Rps6kb2 (Ribosomal protein S6 kinase beta-2) in Mus musculus

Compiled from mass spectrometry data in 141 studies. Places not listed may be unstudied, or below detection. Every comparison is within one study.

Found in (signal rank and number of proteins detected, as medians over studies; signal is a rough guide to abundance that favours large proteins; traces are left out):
- mini-oocytes — #2000 of 6000 (1 study)
- gastrocnemius muscle — #1800 of 4100 (3 studies, 1600 to 2400)
- naive CD4+ T cells — #1900 of 4200 (2 studies, 1400 to 2500)
- marginal zone B cells — #2100 of 4900 (1 study)
- splenic marginal zone B cells — #2100 of 4900 (1 study)
- C2C12 cells — #2500 of 7200 (1 study)
- reticulocytes — #1700 of 2700 (1 study)
- muscle stem cells — #2800 of 6900 (1 study)
- full-grown oocytes — #2200 of 4200 (1 study)
- blood myeloid cells — #2600 of 6000 (1 study)
- muscle-tendon junction — #2000 of 3400 (1 study)
- mast cells — #2800 of 6600 (1 study)
- tibialis anterior muscle — #1900 of 3000 (1 study)
- skeletal muscle — #2200 of 3800 (7 studies, 1000 to 4400)
- natural killer cells — #2500 of 4600 (1 study)
- quadriceps muscle — #2500 of 4700 (2 studies, 2200 to 2800)
- paw skin — #3000 of 6900 (2 studies, 2900 to 3200)
- oocytes — #2200 of 3700 (3 studies, 2100 to 4100)
- BV-2 cells — #3300 of 8100 (1 study)
- late 2-cell embryo — #2700 of 5200 (2 studies, 2600 to 2700)
- retina — #3100 of 6700 (2 studies, 1900 to 4200)
- lung fibroblasts — #3200 of 7100 (1 study)
- late 1-cell embryo — #2700 of 5200 (2 studies)
- left ventricle — #2700 of 4900 (3 studies, 2600 to 3100)
- soleus muscle — #2700 of 4900 (4 studies, 2000 to 3000)
- bone marrow — #3300 of 7600 (2 studies, 2400 to 4300)
- thoracic aorta — #3400 of 7900 (1 study)
- blastocyst — #2800 of 5200 (2 studies, 1900 to 3800)
- intestinal crypts — #2500 of 4100 (1 study)
- preosteoclasts — #3100 of 5600 (1 study)
- right ventricle — #2900 of 4900 (2 studies, 2700 to 3000)
- MII oocytes — #3100 of 5200 (2 studies, 2900 to 3200)
- heart left ventricle — #2900 of 4600 (2 studies, 2600 to 3200)
- left atrium — #3100 of 5300 (2 studies, 2800 to 3500)
- right atrium — #3200 of 5500 (2 studies, 2800 to 3600)
- Hepa 1-6 cells — #3900 of 7800 (1 study)
- podocytes — #3800 of 7400 (1 study)
- CD4+ T cells — #3800 of 7200 (4 studies, 3500 to 4900)
- preCFU-E bone marrow progenitors — #3000 of 4400 (1 study)
- liver — #3700 of 6500 (26 studies, middle half 3100 to 4200)
- glomeruli — #4500 of 9700 (1 study)
- spleen B cells — #3600 of 5900 (2 studies, 3200 to 4000)
- heart — #3600 of 6000 (5 studies, 2200 to 4700)
- microglia — #3900 of 6700 (6 studies, 2400 to 4600)
- glomerulus — #3800 of 6200 (2 studies, 3600 to 3900)
- B cells — #3900 of 6800 (2 studies, 3200 to 4700)
- kidney glomerulus — #4600 of 8800 (1 study)
- spleen — #4400 of 8100 (7 studies, 2700 to 5600)
- CD8+ T cells — #4100 of 7000 (6 studies, 1300 to 5200)
- gonadal adipose tissue — #4000 of 6400 (1 study)
- pelvis — #3900 of 6100 (1 study)
- ML-1 cells — #4200 of 7000 (1 study)
- subcutaneous adipose tissue — #4700 of 8700 (1 study)
- Th2 cells — #4300 of 7100 (1 study)
- femur — #4000 of 6200 (1 study)
- visceral adipose tissue — #4800 of 8700 (1 study)
- sciatic nerve — #4300 of 7000 (3 studies, 4300 to 4400)
- activated B cells — #4500 of 7800 (2 studies, 4500 to 4600)
- pancreatic cancer cells — #4400 of 7100 (1 study)
- thymus — #4600 of 7900 (2 studies, 4400 to 4800)
- cytotoxic T cells — #4300 of 6800 (2 studies, 4200 to 4300)
- forearm bone — #4200 of 6400 (1 study)
- stomach — #4600 of 7700 (3 studies, 4400 to 5700)
- peritoneal macrophages — #4400 of 6800 (1 study)
- lung — #4700 of 7700 (4 studies, 3600 to 6100)
- cardiac outflow tract — #4300 of 6200 (1 study)
- embryonic fibroblasts — #4700 of 7600 (6 studies, 3100 to 5600)
- kidney tubules — #4400 of 6600 (1 study)
- NIH-3T3 cells — #4500 of 6800 (1 study)
- gonadal white adipocytes — #4800 of 7600 (1 study)
- bone marrow inflammatory monocytes — #4500 of 6700 (1 study)
- embryonic stem cells — #4700 of 7200 (2 studies, 4200 to 5200)
- bone marrow-derived macrophages — #4800 of 7200 (2 studies, 4400 to 5200)
- pancreatic islets — #5200 of 8500 (2 studies, 5000 to 5500)
- cultured microglia — #4800 of 7000 (1 study)
- spinal cord macrophages — #5400 of 8400 (1 study)
- blood progenitor cells — #5500 of 8300 (1 study)
- brown adipose tissue — #5400 of 7900 (1 study)
- kidney — #5400 of 7900 (5 studies, 3100 to 6900)
- brain — #7100 of 11000 (1 study)

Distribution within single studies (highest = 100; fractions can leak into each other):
- BV-2 cells 100, microglia 73, cultured microglia 23
- bone marrow 100, spleen 92, skeletal muscle 81, liver 55, down to large intestine 30
- paw skin 100, sciatic nerve 47, dorsal root ganglion 23

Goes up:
- Compound 27 Elovl1 inhibitor (7 days) vs vehicle [membrane fraction of bone marrow cells from INR leukemic mice co-cultured with bone marrow endothelial cells]: 1.6-fold (n=3)
- FOXK1 overexpression vs empty vector, both activated with CD3/CD28 for 48 h [primary CD4+ T cells from mice transduced with a Foxk1 vector vs primary CD4+ T cells from mice transduced with an empty vector]: 1.8-fold (n=4)
- NPLC0393 vs no NPLC0393, both with CCl4 [liver of male C57BL/6 mice]: 1.4-fold (n=3)
- 32 °C vs 37 °C, both in 350 mOsm/l medium [quiescent primary lung fibroblasts from mice, grown to confluence in culture]: 1.3-fold (n=2)
- 4F mini-oocytes (day 21) vs in vivo fully grown oocytes [oocyte-like cells (mini-oocytes) induced in culture from mouse embryonic stem cells vs fully grown oocytes collected from ovaries of mice]: 1.5-fold (n=3)
- postnatal day 15 vs day 10 [oocytes isolated from mouse ovaries]: 2.2-fold (n=6)

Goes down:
- activated vs naive [primary B cells from mouse lymph nodes]: 2.1-fold (n=3)
- anti-CD40 (40 h) vs naive [B cells purified from lymph nodes of adult C57BL/6 mice]: 2.3-fold (n=3)
- anti-CD40 + IL-4 (40 h) vs naive [B cells purified from lymph nodes of adult C57BL/6 mice]: 3.1-fold (n=3)
- anti-IgM (40 h) vs naive [B cells purified from lymph nodes of adult C57BL/6 mice]: 4.7-fold (n=3)
- anti-IgM + anti-CD40 (40 h) vs naive [B cells purified from lymph nodes of adult C57BL/6 mice]: 6.3-fold (n=3); this study has 2 more such comparisons
- 4 weeks vs 1 week of age [brain of C57BL/6J mice]: 2.5-fold (n=9)
- CD3/CD28 activation for 24 h vs non-stimulated, empty vector [primary CD4+ T cells from mice transduced with an empty vector]: 1.6-fold (n=4)
- CD3/CD28 activation for 48 h vs non-stimulated, empty vector [primary CD4+ T cells from mice transduced with an empty vector]: 1.7-fold (n=4)
- CD3/CD28 stimulation for 48 h vs not stimulated, Foxk1 knockout [CD8+ T cells from wild-type mice]: 2.5-fold (n=4)
- wild-type C. rodentium-attached cells (6 dpi) vs uninfected [EpCAM+ colonic epithelial cells sorted from distal colon of C57BL/6 mice]: 1.4-fold (n=3)
- CRM12 C. rodentium-attached cells (6 dpi) vs uninfected [EpCAM+ colonic epithelial cells sorted from distal colon of C57BL/6 mice]: 1.5-fold (n=3)
- CYLD-deficient vs wild-type, day 3 of reprogramming [mouse embryonic fibroblasts and early iPSC colonies during reprogramming with Yamanaka factors]: 1.6-fold (n=3)
- CYLD-deficient vs wild-type, day 4 of reprogramming [mouse embryonic fibroblasts and early iPSC colonies during reprogramming with Yamanaka factors]: 2-fold (n=3)
- Lonp1 siRNA knockdown vs non-targeting siRNA, both in Clpp knockout cells [immortalized mouse embryonic fibroblasts]: quantified only in CLPP KO (n=3)
- Lrrc58 siRNA A vs scramble siRNA [primary hepatocytes isolated from mouse liver, cultured]: 1.4-fold (n=5)
- CCl4 vs olive oil control [liver of male C57BL/6 mice]: 1.4-fold (n=3)
- rd10 (vehicle-treated) vs normal C57BL/6J [neural retina of mice at postnatal day 18]: 1.7-fold (n=4)

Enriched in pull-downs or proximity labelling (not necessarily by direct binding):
- PROX1 pull-down vs IgG control, with benzonase [benzonase-treated chromatin immunoprecipitates from formaldehyde-crosslinked liver of C57BL/6N mice]: quantified only in PROX1 (n=4)

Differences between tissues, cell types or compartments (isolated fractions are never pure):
- left atrium vs left ventricle [heart tissue of mice]: 1.9-fold lower (n=3)

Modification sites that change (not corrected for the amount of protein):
- S15 phosphorylation (Q9Z1M4): Ybx1 shRNA knockdown vs non-targeting shRNA [mouse Ba/F3 pro-B cells expressing JAK2 V617F]: 2.4-fold lower (n=4)
- S370 phosphorylation (Q9Z1M4): 32 °C vs 37 °C, both in 350 mOsm/l medium [quiescent primary lung fibroblasts from mice, grown to confluence in culture]: 1.6-fold lower (n=2)
- S416 phosphorylation (Q9Z1M4): insulin stimulation vs no insulin, both untreated [3T3-L1 adipocytes differentiated in culture from fibroblasts]: quantified only in control insulin (n=4)
- S416 phosphorylation (Q9Z1M4): JAK2 V617F vs wild-type JAK2, both untreated [mouse Ba/F3 pro-B cells expressing JAK2]: 4.1-fold higher (n=4)
- S416 phosphorylation (Q9Z1M4): Ybx1 shRNA knockdown vs non-targeting shRNA [mouse Ba/F3 pro-B cells expressing JAK2 V617F]: 4.7-fold lower (n=4)
- S416 phosphorylation (Q9Z1M4): enalapril and metoprolol vs saline, in sham-operated mice [left ventricle tissue of adult mice]: 5.7-fold lower (n=6)
- S417 phosphorylation (Q9Z1M4): insulin stimulation vs no insulin, both untreated [3T3-L1 adipocytes differentiated in culture from fibroblasts]: 6.9-fold higher (n=4)
- S417 phosphorylation (Q9Z1M4): insulin (100 nM, 10 min) vs no insulin, in control cells [mouse 3T3-L1 adipocytes differentiated in culture]: 2.7-fold higher (n=6)
- S417 phosphorylation (Q9Z1M4): insulin (100 nM, 10 min) vs no insulin, in dexamethasone-treated cells [mouse 3T3-L1 adipocytes differentiated in culture]: 1.9-fold higher (n=4)
- S417 phosphorylation (Q9Z1M4): antimycin A vs untreated, both insulin-stimulated [mouse 3T3-L1 adipocytes differentiated in culture]: 1.8-fold lower (n=4)
- S417 phosphorylation (Q9Z1M4): 4OHT induction of cRAF-ErT2 (2 h) vs non-induced, both with DMSO [Erk1-knockout, Erk2-null mouse embryonic stem cells expressing analogue-sensitive Erk2 Q103A and inducible cRAF-ErT2]: 1.5-fold higher (n=3)
- S423 phosphorylation (Q9Z1M4): insulin stimulation vs no insulin, both untreated [3T3-L1 adipocytes differentiated in culture from fibroblasts]: quantified only in control insulin (n=4)
- S423 phosphorylation (Q9Z1M4): insulin (100 nM, 10 min) vs no insulin, in dexamethasone-treated cells [mouse 3T3-L1 adipocytes differentiated in culture]: 2.4-fold higher (n=4)
- S423 phosphorylation (Q9Z1M4): JAK2 V617F vs wild-type JAK2, both untreated [mouse Ba/F3 pro-B cells expressing JAK2]: 5.2-fold higher (n=4)
- S423 phosphorylation (Q9Z1M4): ruxolitinib and EPO vs EPO alone, wild-type JAK2 [mouse Ba/F3 pro-B cells expressing JAK2]: 6.3-fold lower (n=4)
- S423 phosphorylation (Q9Z1M4): MEK inhibitor vs DMSO [mouse Ba/F3 pro-B cells expressing JAK2 V617F]: 5.1-fold lower (n=4)
- S423 phosphorylation (Q9Z1M4): quizartinib (1.5 h) vs untreated [mouse Ba/F3 cells expressing FLT3-ITD with the insertion in the juxtamembrane domain]: 3-fold lower (n=4)
- S423 phosphorylation (Q9Z1M4): quizartinib (1.5 h) vs untreated [mouse Ba/F3 cells expressing FLT3-ITD with the insertion in the tyrosine kinase domain]: 5.7-fold lower (n=4)
- S423 phosphorylation (Q9Z1M4): 4OHT induction of cRAF-ErT2 (2 h) vs non-induced, both with DMSO [Erk1-knockout, Erk2-null mouse embryonic stem cells expressing analogue-sensitive Erk2 Q103A and inducible cRAF-ErT2]: 4.5-fold higher (n=3)
- S423 phosphorylation (Q9Z1M4): long-acting glucagon analogue vs vehicle, wild type on high-fat diet [liver of mice]: 3.7-fold lower (n=4)
- S423 phosphorylation (Q9Z1M4): Fgfr2 lacking exon 18 overexpression vs GFP [mouse NMuMG mammary epithelial cells stably expressing the indicated construct]: 1.8-fold lower (n=4)
- S453 phosphorylation (Q9Z1M4): JAK2 V617F vs wild-type JAK2, both untreated [mouse Ba/F3 pro-B cells expressing JAK2]: 1.6-fold higher (n=4)
- T11 phosphorylation (Q9Z1M4): Ybx1 shRNA knockdown vs non-targeting shRNA [mouse Ba/F3 pro-B cells expressing JAK2 V617F]: 2.3-fold lower (n=4)
- T420 phosphorylation (Q9Z1M4): insulin (100 nM, 10 min) vs no insulin, in control cells [mouse 3T3-L1 adipocytes differentiated in culture]: 1.6-fold higher (n=6)
- T420 phosphorylation (Q9Z1M4): antimycin A vs untreated, both insulin-stimulated [mouse 3T3-L1 adipocytes differentiated in culture]: 1.9-fold lower (n=4)
- T420 phosphorylation (Q9Z1M4): JAK2 V617F vs wild-type JAK2, both untreated [mouse Ba/F3 pro-B cells expressing JAK2]: 4.1-fold higher (n=4)
- T420 phosphorylation (Q9Z1M4): 4OHT induction of cRAF-ErT2 (2 h) vs non-induced, both with DMSO [Erk1-knockout, Erk2-null mouse embryonic stem cells expressing analogue-sensitive Erk2 Q103A and inducible cRAF-ErT2]: 1.9-fold higher (n=3)